# purG (Phosphoribosylformylglycinamidine cyclo-ligase) in Clostridioides difficile

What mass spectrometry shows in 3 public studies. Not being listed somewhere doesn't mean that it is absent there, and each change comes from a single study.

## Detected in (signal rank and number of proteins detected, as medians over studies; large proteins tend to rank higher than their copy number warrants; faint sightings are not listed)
cultured cells (Clostridioides difficile with Agathobacter rectalis); no. 340 of 1700 (1 study)
cultured cells; no. 630 of 1600 (3 studies, 99 to 1000)

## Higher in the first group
co-culture with Agathobacter rectalis vs mono-culture — Clostridioides difficile 630 grown anaerobically in mGAM medium — 2.2x (n=4)